**Plasmodium falciparum PF3D7_0628300.1, Choline/ethanolaminephosphotransferase, putative [C6KTB9]**

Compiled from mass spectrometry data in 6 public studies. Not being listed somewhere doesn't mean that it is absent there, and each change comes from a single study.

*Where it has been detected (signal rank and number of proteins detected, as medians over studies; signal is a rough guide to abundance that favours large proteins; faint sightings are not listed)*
gametocytes — rank 220 of 4300 (1 study)
asexual blood stage (Plasmodium falciparum with Homo sapiens) — rank 810 of 5900 (1 study)
cultured cells — rank 680 of 3800 (2 studies, 250 to 1100)
stage V gametocytes — rank 950 of 2300 (1 study)

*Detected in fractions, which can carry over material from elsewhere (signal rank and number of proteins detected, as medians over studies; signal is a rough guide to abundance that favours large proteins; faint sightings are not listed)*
gametocytes, 25-35% sucrose fraction — rank 250 of 1600 (1 study)
gametocytes, 35-45% sucrose fraction — rank 270 of 1700 (1 study)
gametocytes, 45-60% sucrose fraction — rank 460 of 1700 (1 study)

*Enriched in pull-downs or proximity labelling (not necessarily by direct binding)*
anti-HA immunoprecipitates from saponin-lysed Plasmodium falciparum 3D7 schizonts grown in human erythrocytes | HA-tagged PfRh5 pull-down vs untagged control, both DSP crosslinked | 2.7-fold (n=3)